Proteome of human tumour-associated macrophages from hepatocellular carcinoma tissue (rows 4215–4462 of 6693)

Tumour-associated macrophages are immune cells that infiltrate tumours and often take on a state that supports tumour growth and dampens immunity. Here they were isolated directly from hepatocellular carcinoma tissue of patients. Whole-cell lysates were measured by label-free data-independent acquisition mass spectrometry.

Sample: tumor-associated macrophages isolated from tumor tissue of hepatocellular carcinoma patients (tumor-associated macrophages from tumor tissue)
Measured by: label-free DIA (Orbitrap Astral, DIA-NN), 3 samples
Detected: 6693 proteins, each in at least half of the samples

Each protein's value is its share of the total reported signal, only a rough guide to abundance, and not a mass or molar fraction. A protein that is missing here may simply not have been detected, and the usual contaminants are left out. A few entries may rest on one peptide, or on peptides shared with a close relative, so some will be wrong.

LTV1 (Protein LTV1 homolog) [Q96GA3]: 17 ppm; OXR1 (Oxidation resistance protein 1) [Q8N573]: 17 ppm; RSBN1 (Round spermatid basic protein 1) [A0A087WWP8]: 17 ppm; SASH3 (SAM and SH3 domain-containing protein 3) [O75995]: 17 ppm; CCDC59 (Thyroid transcription factor 1-associated protein 26) [Q9P031]: 17 ppm; KIN (DNA/RNA-binding protein KIN17) [O60870]: 17 ppm; APBA2 (Amyloid-beta A4 precursor protein-binding family A member 2) [Q99767]: 17 ppm, seen in 2 of 3; CUX1 (Protein CASP) [Q13948]: 17 ppm; TTC38 (Tetratricopeptide repeat protein 38) [Q5R3I4]: 17 ppm; RHOT1 (Mitochondrial Rho GTPase 1) [Q8IXI2]: 17 ppm; NOL9 (Polynucleotide 5'-hydroxyl-kinase NOL9) [Q5SY16]: 17 ppm; CGGBP1 (CGG triplet repeat-binding protein 1) [Q9UFW8]: 17 ppm; FGL2 (Fibroleukin) [Q14314]: 17 ppm; Q8N1Y9 (Putative uncharacterized protein FLJ37218): 17 ppm, seen in 2 of 3; DUSP23 (Dual specificity protein phosphatase 23) [Q9BVJ7]: 17 ppm; TNPO2 (Transportin-2) [O14787]: 17 ppm; PHLDA1 (Pleckstrin homology-like domain family A member 1) [Q8WV24]: 17 ppm; TSC22D2 (TSC22 domain family protein 2) [O75157]: 17 ppm.
COQ6 (Ubiquinone biosynthesis monooxygenase COQ6, mitochondrial) [Q9Y2Z9]: 17 ppm; CARD19 (Caspase recruitment domain-containing protein 19) [Q96LW7]: 17 ppm; TCEAL7 (Transcription elongation factor A protein-like 7) [Q9BRU2]: 17 ppm; MYO5B (Unconventional myosin-Vb) [Q9ULV0]: 17 ppm; AP3S1 (AP-3 complex subunit sigma-1) [Q92572]: 17 ppm; VKORC1L1 (Vitamin K epoxide reductase complex subunit 1-like protein 1) [Q8N0U8]: 17 ppm; C5orf22 (UPF0489 protein C5orf22) [Q49AR2]: 17 ppm; TPST1 (Protein-tyrosine sulfotransferase 1) [O60507]: 17 ppm; CCDC178 (Coiled-coil domain-containing protein 178) [Q5BJE1]: 17 ppm; TAF6 (Transcription initiation factor TFIID subunit 6) [P49848]: 17 ppm; EHMT2 (Euchromatic histone lysine methyltransferase 2) [A0A0G2JIR1]: 17 ppm; GNAQ (Guanine nucleotide-binding protein G(q) subunit alpha) [P50148]: 17 ppm; ERC2 (ERC protein 2) [O15083]: 17 ppm; CDS2 (Phosphatidate cytidylyltransferase 2) [O95674]: 17 ppm, seen in 2 of 3; AKT1S1 (Proline-rich AKT1 substrate 1) [Q96B36]: 17 ppm; TOPBP1 (DNA topoisomerase 2-binding protein 1) [Q92547]: 17 ppm; HUWE1 (E3 ubiquitin-protein ligase HUWE1) [Q7Z6Z7]: 17 ppm; HINT3 (Adenosine 5'-monophosphoramidase HINT3) [Q9NQE9]: 17 ppm.
ATP2B1 (Plasma membrane calcium-transporting ATPase 1) [P20020]: 17 ppm; LMBRD2 (G-protein coupled receptor-associated protein LMBRD2) [Q68DH5]: 17 ppm; SASH1 (SAM and SH3 domain-containing protein 1) [O94885]: 17 ppm; CCDC93 (Coiled-coil domain-containing protein 93) [Q567U6]: 17 ppm; SEC23B (Protein transport protein SEC23) [A0A2R8Y7S7]: 17 ppm; TMEM190 (Transmembrane protein 190) [Q8WZ59]: 17 ppm; NOTCH2 (Neurogenic locus notch homolog protein 2) [Q04721]: 17 ppm; HNMT (Histamine N-methyltransferase) [P50135]: 17 ppm; AOC3 (Amine oxidase [copper-containing] 3) [Q16853]: 17 ppm; ZNG1B (Zinc-regulated GTPase metalloprotein activator 1B) [Q8IUF1]: 17 ppm; NUBPL (Iron-sulfur cluster transfer protein NUBPL) [Q8TB37]: 17 ppm; GNPNAT1 (Glucosamine 6-phosphate N-acetyltransferase) [Q96EK6]: 17 ppm; APPL1 (DCC-interacting protein 13-alpha) [Q9UKG1]: 17 ppm; HSDL1 (Inactive hydroxysteroid dehydrogenase-like protein 1) [Q3SXM5]: 17 ppm, seen in 2 of 3; ALAS1 (5-aminolevulinate synthase, non-specific, mitochondrial) [P13196]: 17 ppm; OTULIN (Ubiquitin thioesterase otulin) [Q96BN8]: 17 ppm; MCIDAS (Multiciliate differentiation and DNA synthesis associated cell cycle protein) [I6L8E2]: 17 ppm; MRPS9 (Small ribosomal subunit protein uS9m) [P82933]: 17 ppm.
WDFY4 (WD repeat- and FYVE domain-containing protein 4) [Q6ZS81]: 17 ppm; COMMD8 (COMM domain-containing protein 8) [Q9NX08]: 17 ppm; PEDS1 (Plasmanylethanolamine desaturase 1) [A5PLL7]: 17 ppm; OTUD6B (Deubiquitinase OTUD6B) [Q8N6M0]: 17 ppm; SPTB (Spectrin beta chain, erythrocytic) [P11277]: 17 ppm; MED19 (Mediator of RNA polymerase II transcription subunit 19) [A0JLT2]: 17 ppm; TNFAIP8L2 (Tumor necrosis factor alpha-induced protein 8-like protein 2) [Q6P589]: 16 ppm; RASSF5 (Ras association domain-containing protein 5) [Q8WWW0]: 16 ppm; MVB12A (Multivesicular body subunit 12A) [Q96EY5]: 16 ppm; MPI (Mannose-6-phosphate isomerase) [P34949]: 16 ppm; C8orf33 (UPF0488 protein C8orf33) [Q9H7E9]: 16 ppm; GET4 (Golgi to ER traffic protein 4 homolog) [Q7L5D6]: 16 ppm; SNX11 (Sorting nexin-11) [Q9Y5W9]: 16 ppm; GPD1L (Glycerol-3-phosphate dehydrogenase 1-like protein) [Q8N335]: 16 ppm; NRDC (Nardilysin) [O43847]: 16 ppm; DOP1B (Protein DOP1B) [Q9Y3R5]: 16 ppm; A0A0C4DFX4 (Snf2 related CREBBP activator protein): 16 ppm; FDFT1 (Squalene synthase) [E9PNM1]: 16 ppm.
LPCAT1 (Lysophosphatidylcholine acyltransferase 1) [Q8NF37]: 16 ppm; BRCC3 (Lys-63-specific deubiquitinase BRCC36) [P46736]: 16 ppm; LGALS8 (Galectin) [F6V2D4]: 16 ppm; BAG4 (BAG family molecular chaperone regulator 4) [O95429]: 16 ppm; STRN4 (Striatin-4) [Q9NRL3]: 16 ppm; MDC1 (Mediator of DNA damage checkpoint protein 1) [Q14676]: 16 ppm; SAMD1 (Sterile alpha motif domain-containing protein 1) [Q6SPF0]: 16 ppm; SLC7A10 (Asc-type amino acid transporter 1) [Q9NS82]: 16 ppm, seen in 2 of 3; CD151 (CD151 antigen) [P48509]: 16 ppm; SYT9 (Synaptotagmin 9) [E9PDN4]: 16 ppm; DCP1A (mRNA-decapping enzyme 1A) [Q9NPI6]: 16 ppm; DENND4B (DENN domain-containing protein 4B) [O75064]: 16 ppm; GTF2E1 (General transcription factor IIE subunit 1) [P29083]: 16 ppm; PITHD1 (PITH domain-containing protein 1) [Q9GZP4]: 16 ppm; SPTLC1 (Serine palmitoyltransferase 1) [O15269]: 16 ppm; MLYCD (Malonyl-CoA decarboxylase, mitochondrial) [O95822]: 16 ppm; MAPK3 (Mitogen-activated protein kinase 3) [P27361]: 16 ppm; LSM14B (Protein LSM14 homolog B) [Q9BX40]: 16 ppm.
NEFH (Neurofilament heavy polypeptide) [P12036]: 16 ppm; FADD (FAS-associated death domain protein) [Q13158]: 16 ppm; UBP1 (Upstream-binding protein 1) [Q9NZI7]: 16 ppm; TUBB8 (Tubulin beta-8 chain) [Q3ZCM7]: 16 ppm; SIRT5 (NAD-dependent protein deacylase sirtuin-5, mitochondrial) [Q9NXA8]: 16 ppm; RPS6KA1 (Ribosomal protein S6 kinase alpha-1) [Q15418]: 16 ppm; ZFTRAF1 (Zinc finger TRAF-type-containing protein 1) [P0DTL6]: 16 ppm; SPATA20 (Spermatogenesis-associated protein 20) [Q8TB22]: 16 ppm; YRDC (Threonylcarbamoyl-AMP synthase) [Q86U90]: 16 ppm; ZW10 (Centromere/kinetochore protein zw10 homolog) [O43264]: 16 ppm; ENG (Endoglin) [P17813]: 16 ppm; NARS2 (Asparaginyl-tRNA synthetase) [Q96I59]: 16 ppm; CLP1 (Polyribonucleotide 5'-hydroxyl-kinase Clp1) [Q92989]: 16 ppm; COMMD2 (COMM domain-containing protein 2) [Q86X83]: 16 ppm; RABIF (Guanine nucleotide exchange factor MSS4) [P47224]: 16 ppm; H3C15 (Histone H3.2) [Q71DI3]: 16 ppm; CBLB (E3 ubiquitin-protein ligase CBL-B) [Q13191]: 16 ppm; HMBOX1 (Homeobox-containing protein 1) [Q6NT76]: 16 ppm.
EML6 (Echinoderm microtubule-associated protein-like 6) [Q6ZMW3]: 16 ppm; ACACA (Acetyl-CoA carboxylase 1) [Q13085]: 16 ppm; CWF19L1 (CWF19-like protein 1) [Q69YN2]: 16 ppm; MGLL (Monoglyceride lipase) [Q99685]: 16 ppm; GIT2 (GIT ArfGAP 2) [R4GNG3]: 16 ppm; DCAF7 (DDB1- and CUL4-associated factor 7) [P61962]: 16 ppm; SLC1A4 (Neutral amino acid transporter A) [P43007]: 16 ppm; CHD7 (Chromodomain-helicase-DNA-binding protein 7) [Q9P2D1]: 16 ppm; BRI3BP (BRI3-binding protein) [Q8WY22]: 16 ppm; MPRIP (Myosin phosphatase Rho interacting protein) [A0A494BZV2]: 16 ppm; JMJD1C (Probable JmjC domain-containing histone demethylation protein 2C) [Q15652]: 16 ppm; TRMT1L (tRNA (guanine(27)-N(2))-dimethyltransferase) [Q7Z2T5]: 16 ppm; LIAS (Lipoyl synthase, mitochondrial) [O43766]: 16 ppm; SLC25A25 (Mitochondrial adenyl nucleotide antiporter SLC25A25) [Q6KCM7]: 16 ppm; UTP23 (rRNA-processing protein UTP23 homolog) [Q9BRU9]: 16 ppm; USF1 (Upstream stimulatory factor 1) [P22415]: 16 ppm; MTFP1 (Mitochondrial fission process protein 1) [Q9UDX5]: 16 ppm; CC2D1A (Coiled-coil and C2 domain-containing protein 1A) [Q6P1N0]: 16 ppm.
AFP (Alpha-fetoprotein) [P02771]: 16 ppm; NOP9 (Nucleolar protein 9) [Q86U38]: 16 ppm; MRPL35 (Large ribosomal subunit protein bL35m) [Q9NZE8]: 16 ppm; SLC12A6 (Solute carrier family 12 member 6) [Q9UHW9]: 16 ppm; CD2AP (CD2-associated protein) [Q9Y5K6]: 16 ppm; RANBP6 (Ran-binding protein 6) [O60518]: 16 ppm; RPP40 (Ribonuclease P protein subunit p40) [O75818]: 16 ppm; Q8N1X5 (Uncharacterized protein FLJ37310): 16 ppm; ARRB2 (Beta-arrestin-2) [P32121]: 16 ppm; LRRC3C (Leucine-rich repeat-containing protein 3C) [A6NJW4]: 16 ppm; ASL (Argininosuccinate lyase) [P04424]: 16 ppm; ARFGAP1 (ADP-ribosylation factor GTPase-activating protein 1) [Q8N6T3]: 16 ppm; ATG2A (Autophagy-related protein 2 homolog A) [Q2TAZ0]: 16 ppm, seen in 2 of 3; TRIM64B (Tripartite motif-containing protein 64B) [A6NI03]: 16 ppm, seen in 2 of 3; TMEM205 (Transmembrane protein 205) [Q6UW68]: 16 ppm; ERBIN (Erbin) [Q96RT1]: 16 ppm; MRPL52 (Large ribosomal subunit protein mL52) [Q86TS9]: 16 ppm; YJU2 (Splicing factor YJU2) [Q9BW85]: 16 ppm.
NT5C3A (Cytosolic 5'-nucleotidase 3A) [Q9H0P0]: 16 ppm; TBC1D9B (TBC1 domain family member 9B) [Q66K14]: 16 ppm; RNF130 (E3 ubiquitin-protein ligase RNF130) [Q86XS8]: 16 ppm; TRIT1 (tRNA dimethylallyltransferase) [Q9H3H1]: 16 ppm; TMEM263 (Transmembrane protein 263) [Q8WUH6]: 16 ppm; GHITM (Growth hormone-inducible transmembrane protein) [Q9H3K2]: 16 ppm; NCS1 (Neuronal calcium sensor 1) [P62166]: 16 ppm; SLC38A10 (Solute carrier family 38 member 10) [Q9HBR0]: 16 ppm; PPP1R11 (E3 ubiquitin-protein ligase PPP1R11) [O60927]: 16 ppm; CDC16 (Cell division cycle protein 16 homolog) [Q13042]: 16 ppm; CCDC88A (Girdin) [Q3V6T2]: 16 ppm; ZNF398 (Zinc finger protein 398) [Q8TD17]: 16 ppm; ENDOD1 (Endonuclease domain-containing 1 protein) [O94919]: 16 ppm; SUZ12 (Polycomb protein SUZ12) [Q15022]: 16 ppm; BPTF (Bromodomain PHD finger transcription factor) [J3QQK4]: 16 ppm; URB1 (Nucleolar pre-ribosomal-associated protein 1) [O60287]: 16 ppm; NAF1 (H/ACA ribonucleoprotein complex non-core subunit NAF1) [Q96HR8]: 16 ppm; GMPPA (Mannose-1-phosphate guanylyltransferase regulatory subunit alpha) [Q96IJ6]: 16 ppm.
PDF (Peptide deformylase, mitochondrial) [Q9HBH1]: 16 ppm; TBC1D8 (TBC1 domain family member 8) [O95759]: 16 ppm; RPGRIP1L (Protein fantom) [Q68CZ1]: 16 ppm; ADSL (Adenylosuccinate lyase) [P30566]: 16 ppm; DAGLB (Diacylglycerol lipase-beta) [Q8NCG7]: 16 ppm, seen in 2 of 3; TIMM23 (Mitochondrial import inner membrane translocase subunit Tim23) [O14925]: 16 ppm; STX6 (Syntaxin-6) [O43752]: 16 ppm; E7EQ34 (Golgi SNAP receptor complex member 2): 16 ppm; SATB2 (DNA-binding protein SATB2) [Q9UPW6]: 16 ppm; GTF2H4 (General transcription factor IIH subunit 4) [Q92759]: 16 ppm; CCDC25 (Coiled-coil domain-containing protein 25) [Q86WR0]: 16 ppm; CMTR1 (Cap-specific mRNA (nucleoside-2'-O-)-methyltransferase 1) [Q8N1G2]: 15 ppm; HCK (Tyrosine-protein kinase HCK) [P08631]: 15 ppm, seen in 2 of 3; MAPKAPK3 (MAP kinase-activated protein kinase 3) [Q16644]: 15 ppm; CNST (Consortin) [Q6PJW8]: 15 ppm; ERGIC2 (Endoplasmic reticulum-Golgi intermediate compartment protein 2) [Q96RQ1]: 15 ppm; PPP6R1 (Serine/threonine-protein phosphatase 6 regulatory subunit 1) [Q9UPN7]: 15 ppm; USP11 (Ubiquitin carboxyl-terminal hydrolase 11) [P51784]: 15 ppm.
CBS (Cystathionine beta-synthase) [P35520]: 15 ppm; RIF1 (Telomere-associated protein RIF1) [Q5UIP0]: 15 ppm; MROH2B (Maestro heat-like repeat-containing protein family member 2B) [Q7Z745]: 15 ppm, seen in 2 of 3; CSNK2A3 (Casein kinase II subunit alpha 3) [Q8NEV1]: 15 ppm; TPK1 (Thiamine pyrophosphokinase 1) [Q9H3S4]: 15 ppm; BLZF1 (Golgin-45) [Q9H2G9]: 15 ppm; NSD3 (Histone-lysine N-methyltransferase NSD3) [Q9BZ95]: 15 ppm; NDUFAF7 (Protein arginine methyltransferase NDUFAF7, mitochondrial) [Q7L592]: 15 ppm; ARHGEF18 (Rho guanine nucleotide exchange factor 18) [Q6ZSZ5]: 15 ppm; RNF2 (E3 ubiquitin-protein ligase RING2) [Q99496]: 15 ppm; H7C469 (Cathepsin D): 15 ppm; DNMT1 (DNA (cytosine-5)-methyltransferase 1) [P26358]: 15 ppm; KLHL1 (Kelch-like protein 1) [Q9NR64]: 15 ppm; PTPMT1 (Phosphatidylglycerophosphatase and protein-tyrosine phosphatase 1) [Q8WUK0]: 15 ppm; TPD52 (Tumor protein D52) [P55327]: 15 ppm; IMPDH1 (Inosine-5'-monophosphate dehydrogenase 1) [P20839]: 15 ppm; PRORP (Mitochondrial ribonuclease P catalytic subunit) [O15091]: 15 ppm; TLR2 (Toll-like receptor 2) [O60603]: 15 ppm.
NOB1 (RNA-binding protein NOB1) [Q9ULX3]: 15 ppm; SAMD9 (Sterile alpha motif domain-containing protein 9) [Q5K651]: 15 ppm; PRADC1 (Protease-associated domain-containing protein 1) [Q9BSG0]: 15 ppm; NCF4 (Neutrophil cytosol factor 4) [Q15080]: 15 ppm; PSPH (Phosphoserine phosphatase) [P78330]: 15 ppm; UBAC1 (Ubiquitin-associated domain-containing protein 1) [Q9BSL1]: 15 ppm; EMC4 (ER membrane protein complex subunit 4) [Q5J8M3]: 15 ppm, seen in 2 of 3; PPP1R2 (Protein phosphatase inhibitor 2) [P41236]: 15 ppm; STAG2 (Cohesin subunit SA-2) [Q8N3U4]: 15 ppm; RPS4Y2 (Small ribosomal subunit protein eS4, Y isoform 2) [Q8TD47]: 15 ppm; POMK (Protein O-mannose kinase) [Q9H5K3]: 15 ppm; PUDP (Pseudouridine-5'-phosphatase) [Q08623]: 15 ppm; PPP4R3B (Serine/threonine-protein phosphatase 4 regulatory subunit 3B) [Q5MIZ7]: 15 ppm; PHF14 (PHD finger protein 14) [O94880]: 15 ppm; HDDC2 (5'-deoxynucleotidase HDDC2) [Q7Z4H3]: 15 ppm; POLE2 (DNA polymerase epsilon subunit 2) [P56282]: 15 ppm, seen in 2 of 3; GK (Glycerol kinase) [P32189]: 15 ppm; PPARD (Peroxisome proliferator-activated receptor delta) [Q03181]: 15 ppm.
ZNF346 (Zinc finger protein 346) [Q9UL40]: 15 ppm; SELENOI (Ethanolaminephosphotransferase 1) [Q9C0D9]: 15 ppm; TBCC (Tubulin-specific chaperone C) [Q15814]: 15 ppm; IDUA (Alpha-L-iduronidase) [P35475]: 15 ppm; APBA3 (Amyloid-beta A4 precursor protein-binding family A member 3) [O96018]: 15 ppm; DNAAF2 (Protein kintoun) [Q9NVR5]: 15 ppm, seen in 2 of 3; PCYT2 (Ethanolamine-phosphate cytidylyltransferase) [Q99447]: 15 ppm; MOB1A (MOB kinase activator 1A) [Q9H8S9]: 15 ppm; CDK5 (Cyclin-dependent kinase 5) [Q00535]: 15 ppm; DMAC2L (ATP synthase subunit s, mitochondrial) [Q99766]: 15 ppm; CLASRP (CLK4-associating serine/arginine rich protein) [Q8N2M8]: 15 ppm; RAB6C (Ras-related protein Rab-6C) [Q9H0N0]: 15 ppm; GTPBP10 (GTP-binding protein 10) [A4D1E9]: 15 ppm; TRERF1 (Transcriptional regulating factor 1) [A0A8Q3SI57]: 15 ppm; PFKFB4 (6-phosphofructo-2-kinase/fructose-2,6-bisphosphatase 4) [Q16877]: 15 ppm; RAB44 (Ras-related protein Rab-44) [Q7Z6P3]: 15 ppm; TFE3 (Transcription factor E3) [P19532]: 15 ppm; PANX1 (Pannexin-1) [Q96RD7]: 15 ppm.
E7EVH7 (Kinesin light chain): 15 ppm; POLB (DNA polymerase beta) [P06746]: 15 ppm; AGMAT (Guanidino acid hydrolase, mitochondrial) [Q9BSE5]: 15 ppm; TPBG (Trophoblast glycoprotein) [Q13641]: 15 ppm; SPRY4 (Protein sprouty homolog 4) [Q9C004]: 15 ppm; ALDH5A1 (Succinate-semialdehyde dehydrogenase, mitochondrial) [P51649]: 15 ppm; SIKE1 (Suppressor of IKBKE 1) [Q9BRV8]: 15 ppm; ZNF385A (Zinc finger protein 385A) [Q96PM9]: 15 ppm; NME4 (nucleoside-diphosphate kinase) [H0Y6J0]: 15 ppm; PHYH (Phytanoyl-CoA dioxygenase, peroxisomal) [O14832]: 15 ppm; ITPRIP (Inositol 1,4,5-trisphosphate receptor-interacting protein) [Q8IWB1]: 15 ppm; CRTC2 (CREB-regulated transcription coactivator 2) [Q53ET0]: 15 ppm; NSUN5 (28S rRNA (cytosine-C(5))-methyltransferase) [Q96P11]: 15 ppm; EML2 (Echinoderm microtubule-associated protein-like 2) [O95834]: 15 ppm.